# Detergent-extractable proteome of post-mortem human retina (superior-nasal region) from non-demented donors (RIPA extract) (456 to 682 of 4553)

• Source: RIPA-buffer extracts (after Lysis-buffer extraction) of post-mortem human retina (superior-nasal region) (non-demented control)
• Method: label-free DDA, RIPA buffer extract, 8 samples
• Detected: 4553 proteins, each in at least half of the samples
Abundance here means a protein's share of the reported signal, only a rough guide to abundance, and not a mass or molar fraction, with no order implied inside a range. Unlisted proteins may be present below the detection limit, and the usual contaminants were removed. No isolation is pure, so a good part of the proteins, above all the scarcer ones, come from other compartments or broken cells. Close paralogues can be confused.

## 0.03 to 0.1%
• ACLY ATP-citrate synthase: usual location: cytoplasm and cytosol
• ACSL6 Long-chain-fatty-acid--CoA ligase 6: usual location: mitochondrion and peroxisome
• ADD1 Alpha-adducin: usual location: cytoplasm and cytoskeleton
• AHCYL1 S-adenosylhomocysteine hydrolase-like protein 1: usual location: endoplasmic reticulum and cytoplasm
• ALDH5A1 Succinate-semialdehyde dehydrogenase, mitochondrial: usual location: mitochondrion
• AMPD2 AMP deaminase 2
• AOC3 Amine oxidase [copper-containing] 3: usual location: cell membrane
• APLP2 Amyloid beta precursor like protein 2: usual location: cell membrane and nucleus
• APOA2 Apolipoprotein A-II: usual location: secreted
• ARL6IP1 ADP-ribosylation factor-like protein 6-interacting protein 1: usual location: endomembrane system and endoplasmic reticulum
• ATP2A2 Sarcoplasmic/endoplasmic reticulum calcium ATPase 2: usual location: endoplasmic reticulum and sarcoplasmic reticulum membrane
• ATP5PF ATP synthase peripheral stalk subunit F6, mitochondrial: usual location: mitochondrion
• CAST Calpastatin
• CCT3 T-complex protein 1 subunit gamma: usual location: cytoplasm
• CCT5 T-complex protein 1 subunit epsilon: usual location: cytoplasm and cytoskeleton
• CD47 Leukocyte surface antigen CD47: usual location: cell membrane
• CDC37 Hsp90 co-chaperone Cdc37: usual location: cytoplasm
• CHCHD3 MICOS complex subunit MIC19: usual location: mitochondrion and cytoplasm
• CNP 2',3'-cyclic-nucleotide 3'-phosphodiesterase: usual location: membrane and melanosome
• COX7A2L Cytochrome c oxidase subunit 7A2-like, mitochondrial: usual location: mitochondrion
• CRYBB2 Beta-crystallin B2
• CRYL1 Lambda-crystallin homolog: usual location: cytoplasm
• CTNNA2 Catenin alpha-2: usual location: cell membrane and cytoplasm
• DARS1 Aspartate--tRNA ligase, cytoplasmic: usual location: cytoplasm and cytosol
• DDOST Dolichyl-diphosphooligosaccharide--protein glycosyltransferase 48 kDa subunit: usual location: endoplasmic reticulum
• DHX9 ATP-dependent RNA helicase A: usual location: nucleus and nucleoplasm
• DLG4 Disks large homolog 4: usual location: cell membrane and postsynaptic density
• EMC1 ER membrane protein complex subunit 1: usual location: endoplasmic reticulum
• FASN Fatty acid synthase: usual location: cytoplasm and melanosome
• FHL1 Four and a half LIM domains protein 1: usual location: cytoplasm and nucleus
• GBE1 1,4-alpha-glucan-branching enzyme
• GLG1 Golgi apparatus protein 1: usual location: Golgi and cytoplasm
• GLUD1 Glutamate dehydrogenase 1, mitochondrial: usual location: mitochondrion and endoplasmic reticulum
• GNAI2 Guanine nucleotide-binding protein G(i) subunit alpha-2: usual location: cytoplasm and cytoskeleton
• GNB2 Guanine nucleotide-binding protein G(I)/G(S)/G(T) subunit beta-2: usual location: cytoplasm and perinuclear region
• GNPDA2 Glucosamine-6-phosphate deaminase 2: usual location: cytoplasm
• GSKIP GSK3B-interacting protein: usual location: cytoplasm and nucleus
• GSTM2 Glutathione S-transferase Mu 2: usual location: cytoplasm
• GSTM3 Glutathione S-transferase Mu 3: usual location: cytoplasm
• HADHB Trifunctional enzyme subunit beta, mitochondrial: usual location: mitochondrion and endoplasmic reticulum
• HK2 Hexokinase-2: usual location: mitochondrion and cytoplasm
• HPX Hemopexin: usual location: secreted
• HSPB1 Heat shock protein beta-1: usual location: cytoplasm and nucleus
• IDH1 Isocitrate dehydrogenase [NADP] cytoplasmic: usual location: cytoplasm and cytosol
• IGKC Immunoglobulin kappa constant: usual location: secreted and cell membrane
• INA Alpha-internexin
• ITGB1 Integrin beta-1: usual location: cell membrane and cell projection
• ITIH4 Inter-alpha-trypsin inhibitor heavy chain H4: usual location: secreted
• MCAM Cell surface glycoprotein MUC18: usual location: membrane
• MIF Macrophage migration inhibitory factor: usual location: secreted and cytoplasm
• MOGS Mannosyl-oligosaccharide glucosidase: usual location: endoplasmic reticulum
• NDUFB11 NADH dehydrogenase [ubiquinone] 1 beta subcomplex subunit 11, mitochondrial: usual location: mitochondrion
• NDUFB5 NADH dehydrogenase [ubiquinone] 1 beta subcomplex subunit 5, mitochondrial: usual location: mitochondrion
• NDUFB8 NADH dehydrogenase [ubiquinone] 1 beta subcomplex subunit 8, mitochondrial: usual location: mitochondrion
• NDUFS5 NADH dehydrogenase [ubiquinone] iron-sulfur protein 5: usual location: mitochondrion
• NGFR Tumor necrosis factor receptor superfamily member 16: usual location: cell membrane and cytoplasm
• NTM Neurotrimin: usual location: cell membrane
• OCIAD1 OCIA domain-containing protein 1: usual location: endosome
• PFKM ATP-dependent 6-phosphofructokinase, muscle type: usual location: cytoplasm
• PGRMC2 Membrane-associated progesterone receptor component 2: usual location: membrane and nucleus
• PROM1 Prominin-1: usual location: apical cell membrane and cell projection
• PSMA1 Proteasome subunit alpha type-1: usual location: cytoplasm and nucleus
• PSME1 Proteasome activator complex subunit 1
• PSPH Phosphoserine phosphatase: usual location: cytoplasm and cytosol
• PTMA Prothymosin alpha: usual location: nucleus
• PYGM Glycogen phosphorylase, muscle form
• RAB10 Ras-related protein Rab-10: usual location: cytoplasmic vesicle membrane and Golgi
• RAB1A Ras-related protein Rab-1A: usual location: Golgi and endoplasmic reticulum
• RABL3 Rab-like protein 3
• RPLP0 Large ribosomal subunit protein uL10: usual location: nucleus and cytoplasm
• RPLP2 Large ribosomal subunit protein P2
• SEC22B Vesicle-trafficking protein SEC22b: usual location: endoplasmic reticulum and Golgi
• SEPTIN2 Septin-2: usual location: cytoplasm and cytoskeleton
• SH3GL2 Endophilin-A1: usual location: cytoplasm and membrane
• SLC16A1 Monocarboxylate transporter 1: usual location: cell membrane and basolateral cell membrane
• SLC25A13 Electrogenic aspartate/glutamate antiporter SLC25A13, mitochondrial: usual location: mitochondrion
• SMS Spermine synthase
• SNCB Beta-synuclein: usual location: cytoplasm
• STX1A Syntaxin-1A: usual location: cytoplasmic vesicle and secretory vesicle
• SUCLG1 Succinate--CoA ligase [ADP/GDP-forming] subunit alpha, mitochondrial: usual location: mitochondrion
• SUCLG2 Succinate--CoA ligase [GDP-forming] subunit beta, mitochondrial: usual location: mitochondrion
• SURF1 Surfeit locus protein 1: usual location: mitochondrion
• TCP1 T-complex protein 1 subunit alpha: usual location: cytoplasm and cytosol
• TMED2 Transmembrane emp24 domain-containing protein 2: usual location: cytoplasmic vesicle membrane and cytoplasmic vesicle
• TP53BP1 TP53-binding protein 1: usual location: nucleus and chromosome
• TPP1 Tripeptidyl-peptidase 1: usual location: lysosome and melanosome
• TUBB6 Tubulin beta-6 chain: usual location: cytoplasm and cytoskeleton
• TXN Thioredoxin: usual location: nucleus and cytoplasm
• UBA3 NEDD8-activating enzyme E1 catalytic subunit
• USP11 Ubiquitin carboxyl-terminal hydrolase 11: usual location: nucleus and cytoplasm

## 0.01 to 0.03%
• ACADM Medium-chain specific acyl-CoA dehydrogenase, mitochondrial: usual location: mitochondrion
• ACO1 Cytoplasmic aconitate hydratase: usual location: cytoplasm and cytosol
• AIF1L Allograft inflammatory factor 1-like: usual location: cytoplasm and cytoskeleton
• AK2 Adenylate kinase 2, mitochondrial: usual location: mitochondrion
• AKR1A1 Aldo-keto reductase family 1 member A1: usual location: cytoplasm and cytosol
• ALPL Alkaline phosphatase, tissue-nonspecific isozyme: usual location: cell membrane and extracellular vesicle membrane
• ANP32A Acidic leucine-rich nuclear phosphoprotein 32 family member A: usual location: nucleus and cytoplasm
• API5 Apoptosis inhibitor 5: usual location: nucleus and cytoplasm
• APOA4 Apolipoprotein A-IV: usual location: secreted
• ARR3 Arrestin-C: usual location: photoreceptor inner segment and cell projection
• ASAH1 Acid ceramidase: usual location: lysosome and secreted
• ATP2B1 Plasma membrane calcium-transporting ATPase 1: usual location: cell membrane and basolateral cell membrane
• BCS1L Mitochondrial chaperone BCS1: usual location: mitochondrion
• C1QBP Complement component 1 Q subcomponent-binding protein, mitochondrial: usual location: mitochondrion and nucleus
• CA1 Carbonic anhydrase 1: usual location: cytoplasm
• CACNA2D2 Voltage-dependent calcium channel subunit alpha-2/delta-2: usual location: membrane
• CALB1 Calbindin
• CBR1 Carbonyl reductase [NADPH] 1: usual location: cytoplasm
• CDH2 Cadherin-2: usual location: cell membrane and sarcolemma
• CISD2 CDGSH iron-sulfur domain-containing protein 2: usual location: endoplasmic reticulum and mitochondrion
• COPA Coatomer subunit alpha: usual location: cytoplasm and Golgi
• COX7C Cytochrome c oxidase subunit 7C, mitochondrial: usual location: mitochondrion
• CPSF1 Cleavage and polyadenylation specificity factor subunit 1: usual location: nucleus and nucleoplasm
• CPT2 Carnitine O-palmitoyltransferase 2, mitochondrial: usual location: mitochondrion
• CRACDL CRACD-like protein
• CTNNB1 Catenin beta-1: usual location: cytoplasm and nucleus
• DCXR L-xylulose reductase: usual location: membrane
• DDX1 ATP-dependent RNA helicase DDX1: usual location: nucleus and cytoplasm
• DIABLO Diablo IAP-binding mitochondrial protein: usual location: mitochondrion and cytoplasm
• DNAJC11 DnaJ homolog subfamily C member 11: usual location: mitochondrion
• DYNLL2 Dynein light chain 2, cytoplasmic: usual location: cytoplasm and cytoskeleton
• EEF1A1 Elongation factor 1-alpha 1: usual location: cytoplasm and nucleus
• EIF5A Eukaryotic translation initiation factor 5A-1: usual location: cytoplasm and nucleus
• ERLIN2 Erlin-2: usual location: endoplasmic reticulum
• EZR Ezrin: usual location: apical cell membrane and cell projection
• FKBP4 Peptidyl-prolyl cis-trans isomerase FKBP4: usual location: cytoplasm and cytosol
• FUBP1 Far upstream element-binding protein 1: usual location: nucleus
• GDAP1 Ganglioside-induced differentiation-associated protein 1: usual location: mitochondrion and cytoplasm
• GLOD4 Glyoxalase domain-containing protein 4: usual location: mitochondrion
• GNG2 Guanine nucleotide-binding protein G(I)/G(S)/G(O) subunit gamma-2: usual location: cell membrane
• GON7 EKC/KEOPS complex subunit GON7: usual location: nucleus
• GRHPR Glyoxylate reductase/hydroxypyruvate reductase
• GSS Glutathione synthetase
• GTF2I General transcription factor II-I: usual location: cytoplasm and nucleus
• H1-0 Histone H1.0: usual location: nucleus and chromosome
• HDGF Hepatoma-derived growth factor: usual location: nucleus and cytoplasm
• HINT1 Adenosine 5'-monophosphoramidase HINT1: usual location: cytoplasm and nucleus
• HNRNPR Heterogeneous nuclear ribonucleoprotein R: usual location: nucleus and microsome
• HPRT1 Hypoxanthine-guanine phosphoribosyltransferase: usual location: cytoplasm
• HSD17B12 Very-long-chain 3-oxoacyl-CoA reductase: usual location: endoplasmic reticulum
• HSPB6 Heat shock protein beta-6: usual location: cytoplasm and nucleus
• HYOU1 Hypoxia up-regulated protein 1: usual location: endoplasmic reticulum
• IGSF8 Immunoglobulin superfamily member 8: usual location: cell membrane
• KRT18 Keratin, type I cytoskeletal 18: usual location: nucleus and cytoplasm
• LMOD1 Leiomodin-1: usual location: cytoplasm and myofibril
• LNPK Endoplasmic reticulum junction formation protein lunapark: usual location: endoplasmic reticulum
• LSS Lanosterol synthase: usual location: endoplasmic reticulum
• LZTFL1 Leucine zipper transcription factor-like protein 1: usual location: cytoplasm
• MACROH2A1 Core histone macro-H2A.1: usual location: nucleus and chromosome
• MARCKSL1 MARCKS-related protein: usual location: cytoplasm and cytoskeleton
• MATR3 Matrin-3: usual location: nucleus
• MCRIP1 Mapk-regulated corepressor-interacting protein 1: usual location: nucleus and cytoplasm
• MFGE8 Lactadherin: usual location: membrane and secreted
• MGARP Protein MGARP: usual location: mitochondrion
• MPP2 MAGUK p55 subfamily member 2: usual location: cytoplasm and cytoskeleton
• MPST 3-mercaptopyruvate sulfurtransferase: usual location: cytoplasm and mitochondrion
• MTCH2 Mitochondrial carrier homolog 2: usual location: mitochondrion
• MTDH Protein LYRIC: usual location: endoplasmic reticulum and nucleus
• MYG1 MYG1 exonuclease: usual location: nucleus and nucleoplasm
• MYH14 Myosin-14
• MYH9 Myosin-9: usual location: cytoplasm and cytoskeleton
• NAPA Alpha-soluble NSF attachment protein: usual location: cell membrane
• NAPB Beta-soluble NSF attachment protein: usual location: membrane
• NAPG Gamma-soluble NSF attachment protein: usual location: membrane and Golgi
• NDRG1 Protein NDRG1: usual location: cytoplasm and cytosol
• NDRG2 Protein NDRG2: usual location: cytoplasm and perinuclear region
• NDUFA2 NADH dehydrogenase [ubiquinone] 1 alpha subcomplex subunit 2: usual location: mitochondrion
• NEFL Neurofilament light polypeptide: usual location: cell projection and axon
• NRCAM Neuronal cell adhesion molecule: usual location: cell membrane and cell projection
• NSFL1C NSFL1 cofactor p47: usual location: nucleus and Golgi
• NUCB1 Nucleobindin-1: usual location: Golgi and cytoplasm
• OAT Ornithine aminotransferase, mitochondrial: usual location: mitochondrion
• OGDH 2-oxoglutarate dehydrogenase complex component E1: usual location: mitochondrion and nucleus
• PACSIN3 Protein kinase C and casein kinase substrate in neurons protein 3: usual location: cytoplasm and cell membrane
• PALM Paralemmin-1: usual location: cell membrane and cell projection
• PARP1 Poly [ADP-ribose] polymerase 1: usual location: chromosome and nucleus
• PCLO Protein piccolo: usual location: presynaptic active zone
• PCMT1 Protein-L-isoaspartate(D-aspartate) O-methyltransferase: usual location: cytoplasm and cytosol
• PDC Phosducin: usual location: cytoplasm and cytosol
• PEX14 Peroxisomal membrane protein PEX14: usual location: peroxisome
• PFN1 Profilin-1: usual location: cytoplasm and cytoskeleton
• PLGRKT Plasminogen receptor (KT): usual location: cell membrane
• PLIN3 Perilipin-3: usual location: lipid droplet and endosome membrane
• PPIB Peptidyl-prolyl cis-trans isomerase B: usual location: virion and endoplasmic reticulum
• PRDX3 Thioredoxin-dependent peroxide reductase, mitochondrial: usual location: mitochondrion and cytoplasm
• PSIP1 PC4 and SFRS1-interacting protein: usual location: nucleus
• PSMA4 Proteasome subunit alpha type-4: usual location: cytoplasm and nucleus
• PSMA7 Proteasome subunit alpha type-7: usual location: cytoplasm and nucleus
• PTGR1 Prostaglandin reductase 1: usual location: cytoplasm
• PTPRZ1 Receptor-type tyrosine-protein phosphatase zeta: usual location: cell membrane and secreted
• PURA Transcriptional activator protein Pur-alpha: usual location: nucleus
• QNG1 Queuosine 5'-phosphate N-glycosylase/hydrolase
• RABEP2 Rab GTPase-binding effector protein 2: usual location: cytoplasm and early endosome
• RACK1 Small ribosomal subunit protein RACK1: usual location: cell membrane and cytoplasm
• RAD23B UV excision repair protein RAD23 homolog B: usual location: nucleus and cytoplasm
• RAN GTP-binding nuclear protein Ran: usual location: nucleus and cytoplasm
• RAP1GDS1 Rap1 GTPase-GDP dissociation stimulator 1: usual location: cytoplasm and cytosol
• RDH10 Retinol dehydrogenase 10: usual location: microsome membrane and endoplasmic reticulum
• RPL10A Large ribosomal subunit protein uL1: usual location: cytoplasm
• RTN1 Reticulon-1: usual location: endoplasmic reticulum and Golgi
• S100A6 Protein S100-A6: usual location: nucleus and cytoplasm
• SCG3 Secretogranin-3: usual location: cytoplasmic vesicle and secretory vesicle
• SCGN Secretagogin: usual location: cytoplasm and secreted
• SDHB Succinate dehydrogenase [ubiquinone] iron-sulfur subunit, mitochondrial: usual location: mitochondrion
• SEPTIN7 Septin-7: usual location: cytoplasm and chromosome
• SERPINF1 Pigment epithelium-derived factor: usual location: secreted and melanosome
• SF3B3 Splicing factor 3B subunit 3: usual location: nucleus
• SLC12A2 Solute carrier family 12 member 2: usual location: basolateral cell membrane
• SLC25A24 Mitochondrial adenyl nucleotide antiporter SLC25A24: usual location: mitochondrion
• SLC4A7 Sodium bicarbonate cotransporter 3: usual location: basolateral cell membrane and apical cell membrane
• SMARCC2 SWI/SNF complex subunit SMARCC2: usual location: nucleus
• SOD2 Superoxide dismutase [Mn], mitochondrial: usual location: mitochondrion
• STX12 Syntaxin-12: usual location: endosome membrane and Golgi
• TAGLN Transgelin: usual location: cytoplasm
• TAGLN2 Transgelin-2
• TAGLN3 Transgelin-3
• TBCA Tubulin-specific chaperone A: usual location: cytoplasm and cytoskeleton
• TBCB Tubulin-folding cofactor B: usual location: cytoplasm and cytoskeleton
• TGM2 Protein-glutamine gamma-glutamyltransferase 2: usual location: cytoplasm and cytosol
• TMED4 Transmembrane emp24 domain-containing protein 4: usual location: endoplasmic reticulum
• TMPO Lamina-associated polypeptide 2, isoform alpha: usual location: nucleus and chromosome
• TMT1A Thiol S-methyltransferase TMT1A: usual location: lipid droplet and endoplasmic reticulum
• TMX1 Thioredoxin-related transmembrane protein 1: usual location: endoplasmic reticulum and mitochondrion
• TPR Nucleoprotein TPR: usual location: nucleus and nuclear pore complex
• TUBB Tubulin beta chain: usual location: cytoplasm and cytoskeleton
• TUFM Elongation factor Tu, mitochondrial: usual location: mitochondrion
• YWHAH 14-3-3 protein eta